## Podoplanin (PDPN) in Homo sapiens

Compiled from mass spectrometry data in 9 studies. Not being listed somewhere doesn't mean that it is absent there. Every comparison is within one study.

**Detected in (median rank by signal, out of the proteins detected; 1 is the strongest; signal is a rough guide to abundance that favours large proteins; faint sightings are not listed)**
- germinal vesicle oocytes; #240 of 6000 (1 study)
- lung microvascular endothelial cells; #1500 of 4600 (1 study)
- iPSC-derived astrocytes; #3300 of 5200 (1 study)
- embryonic stem cells; #5700 of 8900 (1 study)
- iPSC-derived cardiomyocytes; #7600 of 11000 (1 study)

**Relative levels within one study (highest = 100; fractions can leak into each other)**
- CAL-51 cells 100, HCC1143 cells 18, BT-20 cells 7, SUM149PT cells 7, down to HCC1419 cells 5
- P30-OHKUBO cells 100, TMD5 cells 59, COG-LL-402h cells 25, SUP-B15 cells 21, down to NALM-6 cells 1

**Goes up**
- squamous cell carcinoma vs adenocarcinoma — early-stage non-small cell lung cancer tumours — 1.5× (n=32)

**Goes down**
- embryoid body differentiation vs undifferentiated stem cells — embryoid bodies differentiated from human H9 embryonic stem cells vs human H9 embryonic stem cells — 3.2× (n=3)
- embryoid body differentiation vs undifferentiated stem cells — embryoid bodies differentiated from human HS980 embryonic stem cells vs human HS980 embryonic stem cells — 2.1× (n=3)

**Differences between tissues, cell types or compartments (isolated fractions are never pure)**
- hiPS cells vs HEK293 cells, both carrying inducible KRAB-dCas9 — Homo sapiens — quantified only in inducible CRISPRi hiPSC (n=3)